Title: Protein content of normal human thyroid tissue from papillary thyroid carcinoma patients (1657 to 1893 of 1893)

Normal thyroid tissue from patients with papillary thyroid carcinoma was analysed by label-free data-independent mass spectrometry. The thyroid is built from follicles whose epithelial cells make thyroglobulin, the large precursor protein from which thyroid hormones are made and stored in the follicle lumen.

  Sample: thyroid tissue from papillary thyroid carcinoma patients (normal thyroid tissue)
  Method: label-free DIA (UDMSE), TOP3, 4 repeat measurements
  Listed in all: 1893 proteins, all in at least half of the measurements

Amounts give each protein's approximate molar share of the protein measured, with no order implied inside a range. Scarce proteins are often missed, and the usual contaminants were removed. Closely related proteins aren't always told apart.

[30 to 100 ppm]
Gene	Accession	Description
ABCA13	Q86UQ4	ATP-binding cassette sub-family A member 13
ACACB	O00763	Acetyl-CoA carboxylase 2
ACBD3	Q9H3P7	Golgi resident protein GCP60
ACOT9	Q9Y305	Acyl-coenzyme A thioesterase 9, mitochondrial
ACTBL2	Q562R1	Beta-actin-like protein 2
ACTL6A	O96019	Actin-like protein 6A
ACTN2	P35609	Alpha-actinin-2
ADAR	P55265	Double-stranded RNA-specific adenosine deaminase
ADSS2	P30520	Adenylosuccinate synthetase isozyme 2
AGFG1	P52594	Arf-GAP domain and FG repeat-containing protein 1
AGO1	Q9UL18	Protein argonaute-1
AGR2	O95994	Anterior gradient protein 2 homolog
AIDA	Q96BJ3	Axin interactor, dorsalization-associated protein
ANKFY1	Q9P2R3	Rabankyrin-5
ANP32B	Q92688	Acidic leucine-rich nuclear phosphoprotein 32 family member B
ANP32E	Q9BTT0	Acidic leucine-rich nuclear phosphoprotein 32 family member E
APIP	Q96GX9	Methylthioribulose-1-phosphate dehydratase
ARF4	P18085	ADP-ribosylation factor 4
ATP2A2	P16615	Sarcoplasmic/endoplasmic reticulum calcium ATPase 2
ATP6V1B1	P15313	V-type proton ATPase subunit B, kidney isoform
ATP6V1C1	P21283	V-type proton ATPase subunit C 1
BPHL	Q86WA6	Serine hydrolase BPHL
BPI	P17213	Bactericidal permeability-increasing protein
C16orf89	Q6UX73	UPF0764 protein C16orf89
C1QA	P02745	Complement C1q subcomponent subunit A
C2	P06681	Complement C2
C6	P13671	Complement component C6
CCDC47	Q96A33	PAT complex subunit CCDC47
CD163	Q86VB7	Scavenger receptor cysteine-rich type 1 protein M130
CD34	P28906	Hematopoietic progenitor cell antigen CD34
CDC5L	Q99459	Cell division cycle 5-like protein
CES1P1	Q9UKY3	Putative inactive carboxylesterase 4
CHID1	Q9BWS9	Chitinase domain-containing protein 1
CHMP2A	O43633	Charged multivesicular body protein 2a
CLIC5	Q9NZA1	Chloride intracellular channel protein 5
CLIC6	Q96NY7	Chloride intracellular channel protein 6
CLN5	O75503	Bis(monoacylglycero)phosphate synthase CLN5
CLTB	P09497	Clathrin light chain B
CMA1	P23946	Chymase
COPS8	Q99627	COP9 signalosome complex subunit 8
CSK	P41240	Tyrosine-protein kinase CSK
CTSS	P25774	Cathepsin S
CTTNBP2	Q8WZ74	Cortactin-binding protein 2
DDI2	Q5TDH0	Protein DDI1 homolog 2
DHRS1	Q96LJ7	Dehydrogenase/reductase SDR family member 1
DUSP3	P51452	Dual specificity protein phosphatase 3
DYNC1LI1	Q9Y6G9	Cytoplasmic dynein 1 light intermediate chain 1
ECM1	Q16610	Extracellular matrix protein 1
EEF1E1	O43324	Eukaryotic translation elongation factor 1 epsilon-1
EIF2A	Q9BY44	Eukaryotic translation initiation factor 2A
EIF2AK2	P19525	Interferon-induced, double-stranded RNA-activated protein kinase
EIF4G1	Q04637	Eukaryotic translation initiation factor 4 gamma 1
EIF4G2	P78344	Eukaryotic translation initiation factor 4 gamma 2
EIF5	P55010	Eukaryotic translation initiation factor 5
EMC2	Q15006	ER membrane protein complex subunit 2
EPB42	P16452	Protein 4.2
ERAP1	Q9NZ08	Endoplasmic reticulum aminopeptidase 1
ETFDH	Q16134	Electron transfer flavoprotein-ubiquinone oxidoreductase, mitochondrial
FABP3	P05413	Fatty acid-binding protein, heart
FASN	P49327	Fatty acid synthase
FDXR	P22570	NADPH:adrenodoxin oxidoreductase, mitochondrial
FUBP3	Q96I24	Far upstream element-binding protein 3
GALE	Q14376	UDP-glucose 4-epimerase
GALT	P07902	Galactose-1-phosphate uridylyltransferase
GATD1	Q8NB37	Glutamine amidotransferase-like class 1 domain-containing protein 1
GBP1	P32455	Guanylate-binding protein 1
GCHFR	P30047	GTP cyclohydrolase 1 feedback regulatory protein
GCN1	Q92616	Stalled ribosome sensor GCN1
GIMAP4	Q9NUV9	GTPase IMAP family member 4
GLS	O94925	Glutaminase kidney isoform, mitochondrial
GMPS	P49915	GMP synthase [glutamine-hydrolyzing]
GNPDA2	Q8TDQ7	Glucosamine-6-phosphate deaminase 2
HDGFL3	Q9Y3E1	Hepatoma-derived growth factor-related protein 3
HMGB1	P09429	High mobility group protein B1
HMGB1P1	B2RPK0	High mobility group protein B1-like 1
HNRNPLL	Q8WVV9	Heterogeneous nuclear ribonucleoprotein L-like
HPCAL1	P37235	Hippocalcin-like protein 1
HSP90AB3P	Q58FF7	Putative heat shock protein HSP 90-beta-3
HSPA12B	Q96MM6	Heat shock 70 kDa protein 12B
HSPA2	P54652	Heat shock-related 70 kDa protein 2
HSPA4L	O95757	Heat shock 70 kDa protein 4L
HUWE1	Q7Z6Z7	E3 ubiquitin-protein ligase HUWE1
IDH3G	P51553	Isocitrate dehydrogenase [NAD] subunit gamma, mitochondrial
IGFALS	P35858	Insulin-like growth factor-binding protein complex acid labile subunit
IGHV1-69	P01742	Immunoglobulin heavy variable 1-69
INPP1	P49441	Inositol polyphosphate 1-phosphatase
ISOC1	Q96CN7	Isochorismatase domain-containing protein 1
ITSN2	Q9NZM3	Intersectin-2
KIAA1217	Q5T5P2	Sickle tail protein homolog
KIF27	Q86VH2	Kinesin-like protein KIF27
KIF5B	P33176	Kinesin-1 heavy chain
KYAT3	Q6YP21	Kynurenine--oxoglutarate transaminase 3
LGALS9	O00182	Galectin-9
LMCD1	Q9NZU5	LIM and cysteine-rich domains protein 1
LRRK2	Q5S007	Leucine-rich repeat serine/threonine-protein kinase 2
LTBP4	Q8N2S1	Latent-transforming growth factor beta-binding protein 4
LZTFL1	Q9NQ48	Leucine zipper transcription factor-like protein 1
MAP1B	P46821	Microtubule-associated protein 1B
MAP1S	Q66K74	Microtubule-associated protein 1S
MAP2K4	P45985	Dual specificity mitogen-activated protein kinase kinase 4
MARS1	P56192	Methionine--tRNA ligase, cytoplasmic
MB	P02144	Myoglobin
MGLL	Q99685	Monoglyceride lipase
MX1	P20591	Interferon-induced GTP-binding protein Mx1
MYO18A	Q92614	Unconventional myosin-XVIIIa
MYO1E	Q12965	Unconventional myosin-Ie
MYO1G	B0I1T2	Unconventional myosin-Ig
NAGA	P17050	Alpha-N-acetylgalactosaminidase
NME3	Q13232	Nucleoside diphosphate kinase 3
NNMT	P40261	Nicotinamide N-methyltransferase
NOMO3	P69849	BOS complex subunit NOMO3
NOP56	O00567	Nucleolar protein 56
NQO2	P16083	Ribosyldihydronicotinamide dehydrogenase [quinone]
OCIAD2	Q56VL3	OCIA domain-containing protein 2
P0DOX3	P0DOX3	Immunoglobulin delta heavy chain
PAFAH1B3	Q15102	Platelet-activating factor acetylhydrolase IB subunit alpha1
PARP4	Q9UKK3	Protein mono-ADP-ribosyltransferase PARP4
PAXX	Q9BUH6	Protein PAXX
PDPR	Q8NCN5	Pyruvate dehydrogenase phosphatase regulatory subunit, mitochondrial
PGAM4	Q8N0Y7	Probable phosphoglycerate mutase 4
PGRMC1	O00264	Membrane-associated progesterone receptor component 1
PLAA	Q9Y263	Phospholipase A-2-activating protein
PLEK	P08567	Pleckstrin
PMVK	Q15126	Phosphomevalonate kinase
PODN	Q7Z5L7	Podocan
POGLUT3	Q7Z4H8	Protein O-glucosyltransferase 3
PON2	Q15165	Serum paraoxonase/arylesterase 2
PPIL3	Q9H2H8	Peptidyl-prolyl cis-trans isomerase-like 3
PRG3	Q9Y2Y8	Proteoglycan 3
PRPS2	P11908	Ribose-phosphate pyrophosphokinase 2
PRTN3	P24158	Myeloblastin
PYM1	Q9BRP8	Partner of Y14 and mago
RAB11A	P62491	Ras-related protein Rab-11A
RAB13	P51153	Ras-related protein Rab-13
RAB8B	Q92930	Ras-related protein Rab-8B
RBBP7	Q16576	Histone-binding protein RBBP7
RBP1	P09455	Retinol-binding protein 1
RCC2	Q9P258	Protein RCC2
RHOG	P84095	Rho-related GTP-binding protein RhoG
RNASEH2A	O75792	Ribonuclease H2 subunit A
RPIA	P49247	Ribose-5-phosphate isomerase
RUFY1	Q96T51	RUN and FYVE domain-containing protein 1
SARS2	Q9NP81	Serine--tRNA ligase, mitochondrial
SDCBP	O00560	Syntenin-1
SERPINA2	P20848	Alpha-1-antitrypsin-related protein
SERPINA5	P05154	Plasma serine protease inhibitor
SF3B2	Q13435	Splicing factor 3B subunit 2
SFXN3	Q9BWM7	Sideroflexin-3
SH3GLB1	Q9Y371	Endophilin-B1
SHMT2	P34897	Serine hydroxymethyltransferase, mitochondrial
SMARCC2	Q8TAQ2	SWI/SNF complex subunit SMARCC2
SMARCD2	Q92925	SWI/SNF-related matrix-associated actin-dependent regulator of chromatin subfamily D member 2
SNRNP40	Q96DI7	U5 small nuclear ribonucleoprotein 40 kDa protein
SNW1	Q13573	SNW domain-containing protein 1
SORBS1	Q9BX66	Sorbin and SH3 domain-containing protein 1
SORBS3	O60504	Vinexin
SP100	P23497	Nuclear autoantigen Sp-100
SPCS3	P61009	Signal peptidase complex subunit 3
SRP72	O76094	Signal recognition particle subunit SRP72
SRPRB	Q9Y5M8	Signal recognition particle receptor subunit beta
STARD10	Q9Y365	START domain-containing protein 10
SUGT1	Q9Y2Z0	Protein SGT1 homolog
SULT1A3	P0DMM9	Sulfotransferase 1A3
SUN2	Q9UH99	SUN domain-containing protein 2
SVIL	O95425	Supervillin
TANC2	Q9HCD6	Protein TANC2
TIMP3	P35625	Metalloproteinase inhibitor 3
UBA2	Q9UBT2	SUMO-activating enzyme subunit 2
UBA3	Q8TBC4	NEDD8-activating enzyme E1 catalytic subunit
UBQLN2	Q9UHD9	Ubiquilin-2
UPF1	Q92900	Regulator of nonsense transcripts 1
VASP	P50552	Vasodilator-stimulated phosphoprotein
WDFY1	Q8IWB7	WD repeat and FYVE domain-containing protein 1
XPO7	Q9UIA9	Exportin-7
XRN2	Q9H0D6	5'-3' exoribonuclease 2

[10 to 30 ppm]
Gene	Accession	Protein
ACOX1	Q15067	Peroxisomal acyl-coenzyme A oxidase 1
AEBP1	Q8IUX7	Adipocyte enhancer-binding protein 1
ANK3	Q12955	Ankyrin-3
AP1G1	O43747	AP-1 complex subunit gamma-1
ARAP1	Q96P48	Arf-GAP with Rho-GAP domain, ANK repeat and PH domain-containing protein 1
B4GAT1	O43505	Beta-1,4-glucuronyltransferase 1
CD36	P16671	Platelet glycoprotein 4
CRP	P02741	C-reactive protein
CUL3	Q13618	Cullin-3
DBN1	Q16643	Drebrin
DERA	Q9Y315	Deoxyribose-phosphate aldolase
DNAH12	Q6ZR08	Dynein axonemal heavy chain 12
EEA1	Q15075	Early endosome antigen 1
EPS8L2	Q9H6S3	Epidermal growth factor receptor kinase substrate 8-like protein 2
ERLIN1	O75477	Erlin-1
ESYT2	A0FGR8	Extended synaptotagmin-2
EXOC4	Q96A65	Exocyst complex component 4
FKBP8	Q14318	Peptidyl-prolyl cis-trans isomerase FKBP8
FLII	Q13045	Protein flightless-1 homolog
GPD1	P21695	Glycerol-3-phosphate dehydrogenase [NAD(+)], cytoplasmic
HDAC2	Q92769	Histone deacetylase 2
IGHV5-10-1	A0A0J9YXX1	Immunoglobulin heavy variable 5-10-1
KTN1	Q86UP2	Kinectin
LRRFIP1	Q32MZ4	Leucine-rich repeat flightless-interacting protein 1
MAPK3	P27361	Mitogen-activated protein kinase 3
MT-CO2	P00403	Cytochrome c oxidase subunit 2
MYL4	P12829	Myosin light chain 4
MYOF	Q9NZM1	Myoferlin
NASP	P49321	Nuclear autoantigenic sperm protein
NCF1C	A8MVU1	Putative neutrophil cytosol factor 1C
NDUFS8	O00217	NADH dehydrogenase [ubiquinone] iron-sulfur protein 8, mitochondrial
OVCA2	Q8WZ82	Esterase OVCA2
PCYT1A	P49585	Choline-phosphate cytidylyltransferase A
PLBD1	Q6P4A8	Phospholipase B-like 1
PLIN1	O60240	Perilipin-1
PLIN4	Q96Q06	Perilipin-4
POLR2E	P19388	DNA-directed RNA polymerases I, II, and III subunit RPABC1
PPIF	P30405	Peptidyl-prolyl cis-trans isomerase F, mitochondrial
PRG2	P13727	Bone marrow proteoglycan
PRKAA1	Q13131	5'-AMP-activated protein kinase catalytic subunit alpha-1
PRKAR2B	P31323	cAMP-dependent protein kinase type II-beta regulatory subunit
PRKCD	Q05655	Protein kinase C delta type
PSIP1	O75475	PC4 and SFRS1-interacting protein
RAB10	P61026	Ras-related protein Rab-10
RAB5B	P61020	Ras-related protein Rab-5B
RAB6A	P20340	Ras-related protein Rab-6A
RPL38	P63173	Large ribosomal subunit protein eL38
RPS4Y1	P22090	Small ribosomal subunit protein eS4, Y isoform 1
SEC11A	P67812	Signal peptidase complex catalytic subunit SEC11A
SEPTIN10	Q9P0V9	Septin-10
SERPINA7	P05543	Thyroxine-binding globulin
SPAG9	O60271	C-Jun-amino-terminal kinase-interacting protein 4
STMN1	P16949	Stathmin
STX12	Q86Y82	Syntaxin-12
TJP2	Q9UDY2	Tight junction protein 2
TP53I3	Q53FA7	Quinone oxidoreductase PIG3
TPM2	P07951	Tropomyosin beta chain
UBQLN1	Q9UMX0	Ubiquilin-1
UBXN1	Q04323	UBX domain-containing protein 1

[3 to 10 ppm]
Gene	Accession	Description
APPL1	Q9UKG1	DCC-interacting protein 13-alpha
HLA-DRB1	P01911	HLA class II histocompatibility antigen, DRB1 beta chain
IGHV3-64D	A0A0J9YX35	Immunoglobulin heavy variable 3-64D